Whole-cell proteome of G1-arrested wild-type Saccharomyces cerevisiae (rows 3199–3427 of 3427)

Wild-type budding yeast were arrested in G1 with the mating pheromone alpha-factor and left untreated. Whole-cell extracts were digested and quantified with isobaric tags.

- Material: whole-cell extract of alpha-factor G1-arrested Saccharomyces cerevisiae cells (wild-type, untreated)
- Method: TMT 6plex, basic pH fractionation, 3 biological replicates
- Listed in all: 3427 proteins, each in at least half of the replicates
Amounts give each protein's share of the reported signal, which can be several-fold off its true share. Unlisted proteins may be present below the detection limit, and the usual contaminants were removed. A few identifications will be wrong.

{"gene": "MRPL8", "name": "Large ribosomal subunit protein bL17m", "share (ppm)": 11}
{"gene": "PTC1", "name": "Protein phosphatase 2C homolog 1", "share (ppm)": 11}
{"gene": "COQ3", "name": "Ubiquinone biosynthesis O-methyltransferase, mitochondrial", "share (ppm)": 11}
{"gene": "FKH2", "name": "Fork head protein homolog 2", "share (ppm)": 11}
{"gene": "GNT1", "name": "Glucose N-acetyltransferase 1", "share (ppm)": 11}
{"gene": "NMA1", "name": "Nicotinamide/nicotinic acid mononucleotide adenylyltransferase 1", "share (ppm)": 11}
{"gene": "GPB2", "name": "Guanine nucleotide-binding protein subunit beta 2", "share (ppm)": 11}
{"gene": "BEM4", "name": "GTPase-GDP dissociation stimulator BEM4", "share (ppm)": 11}
{"gene": "SWT1", "name": "Transcriptional protein SWT1", "share (ppm)": 11}
{"gene": "MRPL27", "name": "Large ribosomal subunit protein mL41", "share (ppm)": 11}
{"gene": "SWI4", "name": "Regulatory protein SWI4", "share (ppm)": 11}
{"gene": "SNP1", "name": "U1 small nuclear ribonucleoprotein 70 kDa homolog", "share (ppm)": 11}
{"gene": "LSO2", "name": "Protein LSO2", "share (ppm)": 11}
{"gene": "RRP40", "name": "Exosome complex component RRP40", "share (ppm)": 11}
{"gene": "FAR11", "name": "Factor arrest protein 11", "share (ppm)": 11}
{"gene": "RSM26", "name": "Small ribosomal subunit protein mS42", "share (ppm)": 11}
{"gene": "SAP30", "name": "Transcriptional regulatory protein SAP30", "share (ppm)": 11}
{"gene": "OYE3", "name": "NADPH dehydrogenase 3", "share (ppm)": 11}
{"gene": "TAN1", "name": "tRNA acetyltransferase TAN1", "share (ppm)": 10}
{"gene": "MKK1", "name": "MAP kinase kinase MKK1/SSP32", "share (ppm)": 10}
{"gene": "LDB19", "name": "Protein LDB19", "share (ppm)": 10}
{"gene": "ROX1", "name": "Repressor ROX1", "share (ppm)": 10}
{"gene": "RTT107", "name": "Regulator of Ty1 transposition protein 107", "share (ppm)": 10}
{"gene": "VTA1", "name": "Vacuolar protein sorting-associated protein VTA1", "share (ppm)": 10}
{"gene": "POP5", "name": "Ribonuclease P/MRP protein subunit POP5", "share (ppm)": 10}
{"gene": "SEN2", "name": "tRNA-splicing endonuclease subunit SEN2", "share (ppm)": 10}
{"gene": "FHL1", "name": "Pre-rRNA-processing protein FHL1", "share (ppm)": 10}
{"gene": "SEC66", "name": "Translocation protein SEC66", "share (ppm)": 10}
{"gene": "CAF120", "name": "CCR4-NOT transcriptional complex subunit CAF120", "share (ppm)": 10}
{"gene": "OST1", "name": "Dolichyl-diphosphooligosaccharide--protein glycosyltransferase subunit 1", "share (ppm)": 9.8}
{"gene": "SMC5", "name": "Structural maintenance of chromosomes protein 5", "share (ppm)": 9.8}
{"gene": "DAL7", "name": "Malate synthase 2", "share (ppm)": 9.8}
{"gene": "IGD1", "name": "Inhibitor of glycogen debranching 1", "share (ppm)": 9.8}
{"gene": "TY1B-GR3", "name": "Transposon Ty1-GR3 Gag-Pol polyprotein", "share (ppm)": 9.8}
{"gene": "PNG1", "name": "Peptide-N(4)-(N-acetyl-beta-glucosaminyl)asparagine amidase", "share (ppm)": 9.7}
{"gene": "RHO4", "name": "GTP-binding protein RHO4", "share (ppm)": 9.7}
{"gene": "MRPL32", "name": "Large ribosomal subunit protein bL32m", "share (ppm)": 9.7}
{"gene": "PAD1", "name": "Flavin prenyltransferase PAD1, mitochondrial", "share (ppm)": 9.7}
{"gene": "AGC1", "name": "Mitochondrial aspartate-glutamate transporter AGC1", "share (ppm)": 9.6}
{"gene": "PRP31", "name": "Pre-mRNA-processing factor 31", "share (ppm)": 9.6}
{"gene": "ACK1", "name": "Activator of C kinase protein 1", "share (ppm)": 9.6}
{"gene": "PEP8", "name": "Carboxypeptidase Y-deficient protein 8", "share (ppm)": 9.6}
{"gene": "OST6", "name": "Dolichyl-diphosphooligosaccharide--protein glycosyltransferase subunit OST6", "share (ppm)": 9.5}
{"gene": "YLR283W", "name": "Uncharacterized protein YLR283W, mitochondrial", "share (ppm)": 9.4}
{"gene": "TSC10", "name": "3-ketodihydrosphingosine reductase TSC10", "share (ppm)": 9.2}
{"gene": "CWC23", "name": "Pre-mRNA-splicing factor CWC23", "share (ppm)": 9.2}
{"gene": "CAF130", "name": "Protein CAF130", "share (ppm)": 9.2}
{"gene": "ECM30", "name": "Protein ECM30", "share (ppm)": 9.2}
{"gene": "ECM4", "name": "Glutathione S-transferase omega-like 2", "share (ppm)": 9.2}
{"gene": "VPS9", "name": "Vacuolar protein sorting-associated protein 9", "share (ppm)": 9.2}
{"gene": "TDA1", "name": "Serine/threonine-protein kinase TDA1", "share (ppm)": 9.1}
{"gene": "PRP2", "name": "Pre-mRNA-splicing factor ATP-dependent RNA helicase-like protein PRP2", "share (ppm)": 9}
{"gene": "COX11", "name": "Cytochrome c oxidase assembly protein COX11, mitochondrial", "share (ppm)": 9}
{"gene": "MLH2", "name": "DNA mismatch repair protein MLH2", "share (ppm)": 9}
{"gene": "CEM1", "name": "3-oxoacyl-[acyl-carrier-protein] synthase homolog", "share (ppm)": 8.9}
{"gene": "LSM1", "name": "LSM1-LSM7 complex subunit LSM1", "share (ppm)": 8.9}
{"gene": "PRP9", "name": "Pre-mRNA-splicing factor PRP9", "share (ppm)": 8.9}
{"gene": "ZRG17", "name": "Protein ZRG17", "share (ppm)": 8.9}
{"gene": "RER2", "name": "Dehydrodolichyl diphosphate synthase complex subunit RER2", "share (ppm)": 8.8}
{"gene": "KOG1", "name": "Target of rapamycin complex 1 subunit KOG1", "share (ppm)": 8.8}
{"gene": "HOT1", "name": "High-osmolarity-induced transcription protein 1", "share (ppm)": 8.8}
{"gene": "PEX1", "name": "Peroxisomal ATPase PEX1", "share (ppm)": 8.7}
{"gene": "ORC5", "name": "Origin recognition complex subunit 5", "share (ppm)": 8.7}
{"gene": "CDC50", "name": "Phospholipid-transporting ATPase accessory subunit CDC50", "share (ppm)": 8.6}
{"gene": "RPC19", "name": "DNA-directed RNA polymerases I and III subunit RPAC2", "share (ppm)": 8.5}
{"gene": "JIP4", "name": "Uncharacterized protein JIP4", "share (ppm)": 8.5}
{"gene": "MRPL9", "name": "Large ribosomal subunit protein uL3m", "share (ppm)": 8.5}
{"gene": "MTO1", "name": "Mitochondrial translation optimization protein 1", "share (ppm)": 8.5}
{"gene": "PHO5", "name": "Repressible acid phosphatase", "share (ppm)": 8.5}
{"gene": "ABZ1", "name": "Aminodeoxychorismate synthase", "share (ppm)": 8.4}
{"gene": "CHS6", "name": "Chitin biosynthesis protein CHS6", "share (ppm)": 8.4}
{"gene": "ALY1", "name": "Arrestin-related trafficking adapter 6", "share (ppm)": 8.4}
{"gene": "MMS1", "name": "E3 ubiquitin-protein ligase linker protein MMS1", "share (ppm)": 8.4}
{"gene": "FRK1", "name": "Fatty acyl-CoA synthetase and RNA processing-associated kinase 1", "share (ppm)": 8.3}
{"gene": "LAA2", "name": "Clathrin adapter accessory protein LAA2", "share (ppm)": 8.3}
{"gene": "SND1", "name": "SRP-independent targeting protein 1", "share (ppm)": 8.2}
{"gene": "MRH4", "name": "ATP-dependent RNA helicase MRH4, mitochondrial", "share (ppm)": 8.2}
{"gene": "TSA2", "name": "Peroxiredoxin TSA2", "share (ppm)": 8.1}
{"gene": "HDA1", "name": "Histone deacetylase HDA1", "share (ppm)": 8.1}
{"gene": "RTP1", "name": "RNA polymerase II assembly factor RTP1", "share (ppm)": 8}
{"gene": "YDL144C", "name": "Uncharacterized protein YDL144C", "share (ppm)": 7.9}
{"gene": "MTC5", "name": "Maintenance of telomere capping protein 5", "share (ppm)": 7.8}
{"gene": "RAD7", "name": "DNA repair protein RAD7", "share (ppm)": 7.8}
{"gene": "ASH1", "name": "Transcriptional regulatory protein ASH1", "share (ppm)": 7.7}
{"gene": "SPP382", "name": "Pre-mRNA-splicing factor SPP382", "share (ppm)": 7.6}
{"gene": "IRC21", "name": "Increased recombination centers protein 21", "share (ppm)": 7.6}
{"gene": "TSC11", "name": "Target of rapamycin complex 2 subunit TSC11", "share (ppm)": 7.6}
{"gene": "POT1", "name": "3-ketoacyl-CoA thiolase, peroxisomal", "share (ppm)": 7.6}
{"gene": "MPD1", "name": "Protein disulfide-isomerase MPD1", "share (ppm)": 7.5}
{"gene": "MRPL37", "name": "Large ribosomal subunit protein mL54", "share (ppm)": 7.4}
{"gene": "MSM1", "name": "Methionine--tRNA ligase, mitochondrial", "share (ppm)": 7.4}
{"gene": "MSK1", "name": "Lysine--tRNA ligase, mitochondrial", "share (ppm)": 7.4}
{"gene": "PRP24", "name": "U4/U6 snRNA-associated-splicing factor PRP24", "share (ppm)": 7.3}
{"gene": "SYF1", "name": "Pre-mRNA-splicing factor SYF1", "share (ppm)": 7.3}
{"gene": "MOB2", "name": "CBK1 kinase activator protein MOB2", "share (ppm)": 7.2}
{"gene": "SLI15", "name": "Inner centromere protein SLI15", "share (ppm)": 7.2}
{"gene": "CAF4", "name": "CCR4-associated factor 4", "share (ppm)": 7.1}
{"gene": "MED2", "name": "Mediator of RNA polymerase II transcription subunit 2", "share (ppm)": 7.1}
{"gene": "EFM2", "name": "Protein-lysine N-methyltransferase EFM2", "share (ppm)": 7}
{"gene": "GCR1", "name": "Glycolytic genes transcriptional activator GCR1", "share (ppm)": 7}
{"gene": "SPC105", "name": "Outer kinetochore KNL1 complex subunit SPC105", "share (ppm)": 7}
{"gene": "DCD1", "name": "Deoxycytidylate deaminase", "share (ppm)": 7}
{"gene": "YLR001C", "name": "FAS1 domain-containing protein YLR001C", "share (ppm)": 6.9}
{"gene": "KAP122", "name": "Importin beta-like protein KAP122", "share (ppm)": 6.9}
{"gene": "THI20", "name": "Hydroxymethylpyrimidine/phosphomethylpyrimidine kinase THI20", "share (ppm)": 6.8}
{"gene": "GAT1", "name": "Transcriptional regulatory protein GAT1", "share (ppm)": 6.7}
{"gene": "YCH1", "name": "CDC25-like phosphatase YCH1", "share (ppm)": 6.7}
{"gene": "DNF3", "name": "Probable phospholipid-transporting ATPase DNF3", "share (ppm)": 6.7}
{"gene": "TGL4", "name": "Triacylglycerol lipase 4", "share (ppm)": 6.6}
{"gene": "SWR1", "name": "Helicase SWR1", "share (ppm)": 6.5}
{"gene": "FIG4", "name": "Polyphosphoinositide phosphatase", "share (ppm)": 6.4}
{"gene": "YOR296W", "name": "Uncharacterized protein YOR296W", "share (ppm)": 6.4}
{"gene": "MRP49", "name": "Large ribosomal subunit protein mL61", "share (ppm)": 6.3}
{"gene": "SNX41", "name": "Sorting nexin-41", "share (ppm)": 6.3}
{"gene": "YKU80", "name": "ATP-dependent DNA helicase II subunit 2", "share (ppm)": 6.3}
{"gene": "GPI13", "name": "GPI ethanolamine phosphate transferase 3", "share (ppm)": 6.3}
{"gene": "HFA1", "name": "Acetyl-CoA carboxylase, mitochondrial", "share (ppm)": 6.3}
{"gene": "CTF18", "name": "Chromosome transmission fidelity protein 18", "share (ppm)": 6.3}
{"gene": "PMT7", "name": "Probable dolichyl-phosphate-mannose--protein mannosyltransferase 7", "share (ppm)": 6.3}
{"gene": "LRS4", "name": "Monopolin complex subunit LRS4", "share (ppm)": 6.2}
{"gene": "LEA1", "name": "U2 small nuclear ribonucleoprotein A'", "share (ppm)": 6.1}
{"gene": "SET3", "name": "SET domain-containing protein 3", "share (ppm)": 6.1}
{"gene": "MSS18", "name": "Protein MSS18", "share (ppm)": 6.1}
{"gene": "PTK1", "name": "Serine/threonine-protein kinase PTK1/STK1", "share (ppm)": 6}
{"gene": "WHI4", "name": "Protein WHI4", "share (ppm)": 5.9}
{"gene": "SYT1", "name": "Arf guanine nucleotide exchange factor SYT1", "share (ppm)": 5.8}
{"gene": "SIP5", "name": "Protein SIP5", "share (ppm)": 5.8}
{"gene": "ERP4", "name": "Protein ERP4", "share (ppm)": 5.7}
{"gene": "NSG1", "name": "Protein NSG1", "share (ppm)": 5.7}
{"gene": "NIT2", "name": "Deaminated glutathione amidase", "share (ppm)": 5.7}
{"gene": "ISF1", "name": "Increasing suppression factor 1", "share (ppm)": 5.7}
{"gene": "LST8", "name": "Target of rapamycin complex subunit LST8", "share (ppm)": 5.6}
{"gene": "BUD7", "name": "Bud site selection protein 7", "share (ppm)": 5.6}
{"gene": "ATG13", "name": "Autophagy-related protein 13", "share (ppm)": 5.5}
{"gene": "EMC4", "name": "ER membrane protein complex subunit 4", "share (ppm)": 5.4}
{"gene": "DAL81", "name": "Transcriptional activator protein DAL81", "share (ppm)": 5.2}
{"gene": "MKK2", "name": "MAP kinase kinase MKK2/SSP33", "share (ppm)": 5.2}
{"gene": "INM2", "name": "Inositol monophosphatase 2", "share (ppm)": 5.2}
{"gene": "APC1", "name": "Anaphase-promoting complex subunit 1", "share (ppm)": 5.1}
{"gene": "AHC2", "name": "ADA histone acetyltransferase complex component 2", "share (ppm)": 5.1}
{"gene": "PSR2", "name": "Probable phosphatase PSR2", "share (ppm)": 5.1}
{"gene": "DBP1", "name": "ATP-dependent RNA helicase DBP1", "share (ppm)": 5.1}
{"gene": "HLR1", "name": "Protein HLR1", "share (ppm)": 4.9}
{"gene": "KIP2", "name": "Kinesin-like protein KIP2", "share (ppm)": 4.9}
{"gene": "YLR460C", "name": "Uncharacterized protein YLR460C", "share (ppm)": 4.9}
{"gene": "NOP19", "name": "Nucleolar protein 19", "share (ppm)": 4.8}
{"gene": "BRL1", "name": "Nucleus export protein BRL1", "share (ppm)": 4.8}
{"gene": "OPY2", "name": "Protein OPY2", "share (ppm)": 4.8}
{"gene": "TAF3", "name": "Transcription initiation factor TFIID subunit 3", "share (ppm)": 4.7}
{"gene": "YJL045W", "name": "Succinate dehydrogenase [ubiquinone] flavoprotein subunit 2, mitochondrial", "share (ppm)": 4.7}
{"gene": "SPC19", "name": "DASH complex subunit SPC19", "share (ppm)": 4.6}
{"gene": "CCM1", "name": "Mitochondrial 15S rRNA processing factor CCM1", "share (ppm)": 4.6}
{"gene": "MRPS17", "name": "Small ribosomal subunit protein uS17m", "share (ppm)": 4.5}
{"gene": "ALG1", "name": "Chitobiosyldiphosphodolichol beta-mannosyltransferase", "share (ppm)": 4.5}
{"gene": "AST2", "name": "Protein AST2", "share (ppm)": 4.4}
{"gene": "RKM2", "name": "Ribosomal lysine N-methyltransferase 2", "share (ppm)": 4.4}
{"gene": "CBF2", "name": "Centromere DNA-binding protein complex CBF3 subunit A", "share (ppm)": 4.3}
{"gene": "MKS1", "name": "Negative regulator of RAS-cAMP pathway", "share (ppm)": 4.3}
{"gene": "RRS1", "name": "Regulator of ribosome biosynthesis", "share (ppm)": 4.2}
{"gene": "DCC1", "name": "Sister chromatid cohesion protein DCC1", "share (ppm)": 4.2}
{"gene": "APS3", "name": "AP-3 complex subunit sigma", "share (ppm)": 4.2}
{"gene": "ERG24", "name": "Delta(14)-sterol reductase ERG24", "share (ppm)": 4.2}
{"gene": "CAB5", "name": "Dephospho-CoA kinase CAB5", "share (ppm)": 4.2}
{"gene": "FPS1", "name": "Glycerol uptake/efflux facilitator protein", "share (ppm)": 4.2}
{"gene": "TRS33", "name": "Trafficking protein particle complex subunit 33", "share (ppm)": 4.2}
{"gene": "DAL3", "name": "Ureidoglycolate lyase", "share (ppm)": 4.1}
{"gene": "SPC25", "name": "Kinetochore protein SPC25", "share (ppm)": 4.1}
{"gene": "REX3", "name": "RNA exonuclease 3", "share (ppm)": 4.1}
{"gene": "SGF11", "name": "SAGA complex subunit SGF11", "share (ppm)": 4}
{"gene": "BUD8", "name": "Bud site selection protein 8", "share (ppm)": 4}
{"gene": "EMC10", "name": "Endoplasmic reticulum membrane protein complex subunit 10", "share (ppm)": 4}
{"gene": "IML1", "name": "Vacuolar membrane-associated protein IML1", "share (ppm)": 3.9}
{"gene": "MAL32", "name": "Alpha-glucosidase MAL32", "share (ppm)": 3.7}
{"gene": "FOL3", "name": "Dihydrofolate synthetase", "share (ppm)": 3.7}
{"gene": "SPT14", "name": "Phosphatidylinositol N-acetylglucosaminyltransferase GPI3 subunit", "share (ppm)": 3.7}
{"gene": "STP4", "name": "Zinc finger protein STP4", "share (ppm)": 3.5}
{"gene": "SUB1", "name": "RNA polymerase II transcriptional coactivator SUB1", "share (ppm)": 3.5}
{"gene": "AAT1", "name": "Aspartate aminotransferase, mitochondrial", "share (ppm)": 3.5}
{"gene": "NMD4", "name": "Nonsense-mediated decay protein 4", "share (ppm)": 3.3}
{"gene": "UAF30", "name": "Upstream activation factor subunit UAF30", "share (ppm)": 3.3}
{"gene": "BTT1", "name": "Nascent polypeptide-associated complex subunit beta-2", "share (ppm)": 3.3}
{"gene": "RBS1", "name": "RNA-binding suppressor of PAS kinase protein 1", "share (ppm)": 3.3}
{"gene": "YDR248C", "name": "Probable gluconokinase", "share (ppm)": 3.2}
{"gene": "SMX2", "name": "Small nuclear ribonucleoprotein G", "share (ppm)": 3.2}
{"gene": "TDP1", "name": "Tyrosyl-DNA phosphodiesterase 1", "share (ppm)": 3.1}
{"gene": "HRQ1", "name": "ATP-dependent helicase HRQ1", "share (ppm)": 3.1}
{"gene": "NTH2", "name": "Probable trehalase", "share (ppm)": 3.1}
{"gene": "SYF2", "name": "Pre-mRNA-splicing factor SYF2", "share (ppm)": 3}
{"gene": "MIT1", "name": "Transcriptional regulator MIT1", "share (ppm)": 2.9}
{"gene": "VPS21", "name": "Vacuolar protein sorting-associated protein 21", "share (ppm)": 2.8}
{"gene": "YEH1", "name": "Sterol esterase 1", "share (ppm)": 2.8}
{"gene": "TRM13", "name": "tRNA:m(4)X modification enzyme TRM13", "share (ppm)": 2.8}
{"gene": "ARA2", "name": "D-arabinose 1-dehydrogenase", "share (ppm)": 2.8}
{"gene": "NBL1", "name": "N-terminal-borealin-like protein", "share (ppm)": 2.8}
{"gene": "FYV6", "name": "Protein FYV6", "share (ppm)": 2.8}
{"gene": "SAS3", "name": "Histone acetyltransferase SAS3", "share (ppm)": 2.8}
{"gene": "TY2A-LR1", "name": "Transposon Ty2-LR1 Gag polyprotein", "share (ppm)": 2.7}
{"gene": "TNA1", "name": "High-affinity nicotinic acid transporter", "share (ppm)": 2.7}
{"gene": "HXT5", "name": "Probable glucose transporter HXT5", "share (ppm)": 2.7}
{"gene": "YIP4", "name": "Protein YIP4", "share (ppm)": 2.6}
{"gene": "RHO5", "name": "GTP-binding protein RHO5", "share (ppm)": 2.6}
{"gene": "YNL011C", "name": "Uncharacterized protein YNL011C", "share (ppm)": 2.6}
{"gene": "TAD1", "name": "tRNA-specific adenosine deaminase 1", "share (ppm)": 2.6}
{"gene": "EGH1", "name": "Ergosteryl-beta-glucosidase", "share (ppm)": 2.6}
{"gene": "DSE4", "name": "Glucan endo-1,3-beta-D-glucosidase 1", "share (ppm)": 2.6}
{"gene": "YDR115W", "name": "Large ribosomal subunit protein bL34m", "share (ppm)": 2.5}
{"gene": "IST1", "name": "Vacuolar protein sorting-associated protein IST1", "share (ppm)": 2.5}
{"gene": "YML037C", "name": "Uncharacterized protein YML037C", "share (ppm)": 2.4}
{"gene": "AUR1", "name": "Inositol phosphorylceramide synthase catalytic subunit AUR1", "share (ppm)": 2.4}
{"gene": "PRP42", "name": "U1 small nuclear ribonucleoprotein component PRP42", "share (ppm)": 2.3}
{"gene": "BFA1", "name": "Mitotic check point protein BFA1", "share (ppm)": 2.3}
{"gene": "MOB1", "name": "DBF2 kinase activator protein MOB1", "share (ppm)": 2.3}
{"gene": "YER034W", "name": "Uncharacterized protein YER034W", "share (ppm)": 2.1}
{"gene": "GIP4", "name": "GLC7-interacting protein 4", "share (ppm)": 2}
{"gene": "VTC5", "name": "Vacuole transporter chaperone complex subunit 5", "share (ppm)": 1.9}
{"gene": "RGP1", "name": "Guanine nucleotide exchange factor subunit RGP1", "share (ppm)": 1.9}
{"gene": "ORM2", "name": "Protein ORM2", "share (ppm)": 1.9}
{"gene": "SPT10", "name": "Protein SPT10", "share (ppm)": 1.9}
{"gene": "HSV2", "name": "SVP1-like protein 2", "share (ppm)": 1.9}
{"gene": "EAF6", "name": "Chromatin modification-related protein EAF6", "share (ppm)": 1.8}
{"gene": "BCD1", "name": "Box C/D snoRNA protein 1", "share (ppm)": 1.8}
{"gene": "BUD32", "name": "EKC/KEOPS complex subunit BUD32", "share (ppm)": 1.8}
{"gene": "TIP41", "name": "Type 2A phosphatase activator TIP41", "share (ppm)": 1.7}
{"gene": "MRX10", "name": "MIOREX complex component 10", "share (ppm)": 1.7}
{"gene": "MSH3", "name": "DNA mismatch repair protein MSH3", "share (ppm)": 1.6}
{"gene": "RPB9", "name": "DNA-directed RNA polymerase II subunit RPB9", "share (ppm)": 1.5}
{"gene": "LDB7", "name": "Chromatin structure-remodeling complex protein RSC14", "share (ppm)": 1.5}
{"gene": "TRM12", "name": "tRNA wybutosine-synthesizing protein 2", "share (ppm)": 1.4}
{"gene": "RNH203", "name": "Ribonuclease H2 subunit C", "share (ppm)": 1.4}